== kcc, Kazachoc, isoform G, Drosophila melanogaster ==

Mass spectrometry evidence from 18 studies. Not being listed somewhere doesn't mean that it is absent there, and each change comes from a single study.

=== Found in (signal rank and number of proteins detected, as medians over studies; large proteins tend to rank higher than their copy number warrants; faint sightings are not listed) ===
head	#160 of 5300 (3 studies, 87 to 340)
S2R+ cells	#340 of 4200 (1 study)
prepupa	#790 of 6900 (1 study)
midgut	#450 of 1400 (3 studies, 270 to 570)
larva	#1000 of 5100 (2 studies, 560 to 1500)
whole body	#1000 of 3100 (3 studies, 720 to 1000)
flight muscle	#1000 of 2200 (1 study)
male accessory gland	#950 of 1500 (1 study)
testis	#3200 of 5700 (1 study)

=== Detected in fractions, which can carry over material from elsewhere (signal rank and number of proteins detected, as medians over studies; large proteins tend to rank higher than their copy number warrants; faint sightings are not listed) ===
S2 cells, lipid droplets	#190 of 4100 (1 study)
Kc167 cells, nucleus	#300 of 3600 (1 study)
L2-4 cells, membranes	#950 of 3900 (1 study)

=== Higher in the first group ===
fat body of third instar Drosophila melanogaster larvae; POLγ exonuclease-deficient mtDNA mutator vs tamas wild-type control: 7-fold (n=4)
midguts of w1118 Drosophila melanogaster animals; +2 h RPF vs 0 h RPF: 1.5-fold (n=4)
whole Drosophila melanogaster flies; Acetobacter recolonization vs germ-free: 2.3-fold (n=3)

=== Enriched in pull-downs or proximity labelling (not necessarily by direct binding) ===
streptavidin pull-downs of biotinylated proteins from flies with pan-neuronal expression of TurboID-Rab2; active TurboID-Rab2 Q65L vs inactive TurboID-Rab2 S20N: 2.2-fold (n=4)